**DRP-104-treated versus untreated mouse HY19636 pancreatic cancer cells: polar metabolites**

Mouse HY19636 pancreatic ductal adenocarcinoma cells were treated overnight with 25 µM DRP-104 (sirpiglenastat) and compared with untreated cells. DRP-104 is a prodrug of the glutamine antagonist 6-diazo-5-oxo-L-norleucine (DON), designed to limit DON's toxicity. Once activated it blocks glutamine-using enzymes of nucleotide, hexosamine and amino acid synthesis. Polar metabolites were measured by HILIC LC-MS.

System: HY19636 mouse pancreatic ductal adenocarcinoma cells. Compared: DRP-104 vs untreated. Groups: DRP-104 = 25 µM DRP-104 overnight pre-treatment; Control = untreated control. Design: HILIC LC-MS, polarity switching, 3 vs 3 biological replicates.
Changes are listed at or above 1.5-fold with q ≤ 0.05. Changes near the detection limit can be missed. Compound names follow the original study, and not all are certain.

Of 95 compounds compared, 19 were higher and 31 lower in “DRP-104” than in “Control”.

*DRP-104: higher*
{"compound": "UMP", "factor": "3.7×", "consistent replicates": "2/2"}
{"compound": "Pantothenic acid", "factor": "2.9×", "consistent replicates": "3/3"}
{"compound": "Guanidoacetic acid", "factor": "2.4×", "consistent replicates": "3/3"}
{"compound": "CAR 4:0", "factor": "2.4×", "consistent replicates": "3/3"}
{"compound": "UDP", "factor": "2.4×", "consistent replicates": "3/3"}
{"compound": "Phosphorylcholine", "factor": "2.2×", "consistent replicates": "3/3"}
{"compound": "Taurine", "factor": "2.1×", "consistent replicates": "3/3"}
{"compound": "CAR 3:0", "factor": "2×", "consistent replicates": "3/3"}
{"compound": "Hypotaurine", "factor": "2×", "consistent replicates": "3/3"}
{"compound": "Uracil", "factor": "2×", "consistent replicates": "3/3"}
{"compound": "CAR 5:0", "factor": "1.9×", "consistent replicates": "3/3"}
{"compound": "Glutamine", "factor": "1.9×", "consistent replicates": "3/3"}
{"compound": "Carnitine", "factor": "1.8×", "consistent replicates": "3/3"}
{"compound": "Uridine", "factor": "1.8×", "consistent replicates": "3/3"}
{"compound": "UDP-glucose", "factor": "1.7×", "consistent replicates": "3/3"}
{"compound": "Tryptophan", "factor": "1.7×", "consistent replicates": "3/3"}
{"compound": "Phosphocreatine", "factor": "1.7×", "consistent replicates": "3/3"}
{"compound": "Glutamic acid", "factor": "1.6×", "consistent replicates": "3/3"}
{"compound": "Proline", "factor": "1.5×", "consistent replicates": "3/3"}

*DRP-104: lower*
{"molecule": "Adenine", "factor": "44×", "consistent replicates": "2/2"}
{"molecule": "Ureidopropionic acid", "factor": "5.1×", "consistent replicates": "3/3"}
{"molecule": "Cytidine", "factor": "5×", "consistent replicates": "3/3"}
{"molecule": "CMP", "factor": "4.7×", "consistent replicates": "3/3"}
{"molecule": "Dihydroxyacetone phosphate", "factor": "4×", "consistent replicates": "3/3"}
{"molecule": "ADP-ribose", "factor": "3.3×", "consistent replicates": "3/3"}
{"molecule": "Asparagine", "factor": "3.2×", "consistent replicates": "3/3"}
{"molecule": "N-Acetylmethionine", "factor": "3.1×", "consistent replicates": "3/3"}
{"molecule": "Lactic acid", "factor": "2.8×", "consistent replicates": "3/3"}
{"molecule": "Glycerol 3-phosphate", "factor": "2.5×", "consistent replicates": "3/3"}
{"molecule": "Guanosine", "factor": "2.5×", "consistent replicates": "3/3"}
{"molecule": "Ribose 1-phosphate", "factor": "2.4×", "consistent replicates": "3/3"}
{"molecule": "Glucose 6-phosphate", "factor": "2.4×", "consistent replicates": "3/3"}
{"molecule": "Citric acid", "factor": "2.4×", "consistent replicates": "3/3"}
{"molecule": "S-Adenosylhomocysteine", "factor": "2.3×", "consistent replicates": "3/3"}
{"molecule": "N-Acetylserine", "factor": "2.3×", "consistent replicates": "3/3"}
{"molecule": "Aminoadipic acid", "factor": "2.3×", "consistent replicates": "3/3"}
{"molecule": "3-Phosphoglyceric acid", "factor": "2.3×", "consistent replicates": "3/3"}
{"molecule": "Glutathione", "factor": "2.2×", "consistent replicates": "3/3"}
{"molecule": "Ribose 5-phosphate", "factor": "2.1×", "consistent replicates": "3/3"}
{"molecule": "Inosine", "factor": "2×", "consistent replicates": "3/3"}
{"molecule": "cis-Aconitic acid", "factor": "2×", "consistent replicates": "3/3"}
{"molecule": "5-Phosphoribosylamine", "factor": "1.9×", "consistent replicates": "3/3"}
{"molecule": "Fructose 1,6-bisphosphate", "factor": "1.8×", "consistent replicates": "3/3"}
{"molecule": "Phosphoenolpyruvic acid", "factor": "1.8×", "consistent replicates": "3/3"}
{"molecule": "Fructose 6-phosphate", "factor": "1.8×", "consistent replicates": "3/3"}
{"molecule": "Guanine", "factor": "1.7×", "consistent replicates": "3/3"}
{"molecule": "Hypoxanthine", "factor": "1.7×", "consistent replicates": "3/3"}
{"molecule": "cAMP", "factor": "1.6×", "consistent replicates": "2/2"}

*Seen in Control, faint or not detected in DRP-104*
{"metabolite": "Citrulline", "replicates detected": "3/3"}
{"metabolite": "Orotic acid", "replicates detected": "3/3"}

Adenine shows the steepest fall, and cytidine, CMP and asparagine also drop, as expected when glutamine-dependent nucleotide and asparagine synthesis is blocked. Orotic acid and citrulline were detected only in untreated cells, while glutamine itself rises. Glycolytic intermediates such as dihydroxyacetone phosphate, glucose 6-phosphate and lactate are also lower.